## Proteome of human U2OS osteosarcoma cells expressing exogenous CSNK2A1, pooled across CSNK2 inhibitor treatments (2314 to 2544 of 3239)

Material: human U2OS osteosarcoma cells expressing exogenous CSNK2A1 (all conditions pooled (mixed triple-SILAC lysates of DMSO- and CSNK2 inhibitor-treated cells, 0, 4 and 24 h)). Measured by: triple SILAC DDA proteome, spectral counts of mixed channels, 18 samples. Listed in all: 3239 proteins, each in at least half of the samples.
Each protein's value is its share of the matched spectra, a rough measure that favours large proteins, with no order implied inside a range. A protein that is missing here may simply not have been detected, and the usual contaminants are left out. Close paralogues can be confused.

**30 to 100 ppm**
ABCB7; ACADS; ADA; AGFG1; AGK; AIDA; AKAP8L; ALG1; ALG9; AP3S1; ARF5; ARHGAP29; ARHGEF1; ARIH2; ARPC1A.
ASAH1; ATP6AP1; AXL/MERTK; BCAT2; BUB1B; CAB39L/CAB39; CASP3; CCDC22; CCDC25; CD109; CD2BP2; CDC23; CFAP20; CFDP1; CHCHD3.
CHMP6; CLASP1; CLIP2; COASY; COX7A2L; CPPED1; CREB1; CRTAP; CRYAB; CTDP1; CWC22; CXADR; CYB5R1; CYP51A1; CZIB.
DBT; DCP1A; DCP1B; DDAH2; DHX36; DHX8; DNPH1; ECD; EFL1; EGFR; EHMT2; ELP3; ERBIN; ERCC6L; ERI1.
EXOC4; EXOSC4; FADD; FANCI; FBXO22; FTH1; GBE1; GFM1; GID8; GLIPR2; GNG12; GPC1; GPX4; GTF3C2; GXYLT1.
HBS1L; HECTD4; HERC4; HIF1AN; HIGD1A; HIP1; HK2; HMCES; HPF1; HSF1; HTRA2; IDH3G; ILKAP; IRF2BP2; ISOC2.
IVD; KIF20A; KIFBP; LARP4; LGALS3; LLGL1; LPCAT1; LSM1; LZIC; MACROD1; MAGT1; MAPKAPK2/MAPKAPK3; MARCHF5; METAP2; METTL1.
METTL3; MGME1; MPRIP; MRPL24; MRPL41; MRPL46; MTCH1; MTOR; MVD; MYDGF; MYLK; MYO18A; MYO6; NAA25; NACC2/NACC1.
NAGA; NCOA5; NDUFS6; NDUFV2; NECTIN2; NF2; NFKB1; NIPSNAP2; NMI; NOA1; ORMDL3; OSBPL10; OSBPL8; PAK1; PC.
PCCB; PDHX; PDXP; PHF6; PHPT1; POLD2; POLE3; POLR2G; POP1; PPIL4; PPOX; PPP1R10; PPP1R2/PPP1R2B; PPP4R3A; PRAF2.
PRNP; PRPF38B; PRR14L; PSME3IP1; PSMG1; PTGR1; PTPN12; Q6ZSR9 (Uncharacterized protein FLJ45252); QSOX2; QTRT2; RAD23A; RANBP1; RIF1; RING1; RMDN1.
RMDN3; RNF126; RNF20; RNF40; RPAP1; RPP25L; RPP40; RRAGC/RRAGD; RRP8; RTF1; RTN1; SACM1L; SAR1B; SARS2; SCAF1.
SCARB2; SDC4; SEC23IP; SEC24D; SEPTIN6; SERPINI2/SERPINB1/SERPINB9; SLC1A4; SMN1; SNF8; SNRPB2; SOAT1; STAT2; STAT6; STRN3; STX10.
STXBP3; SUN1; SUZ12; SYNJ2BP; TACC3; TAX1BP3; TCAF1; TLN2; TMCO1; TOLLIP; TPM2; TRIM21; TRMT1L; TSPO; TSR1.
TTC4; TUBA4A; TUBGCP3; UBE2C; UBE2G2; UBXN6; UCK2; UFC1; USP11; USP4; UTRN; VIRMA; VPS28; VPS33B; WAPL.
WASHC5; WDR26; WRAP53; YME1L1; ZNF281; ZNF512.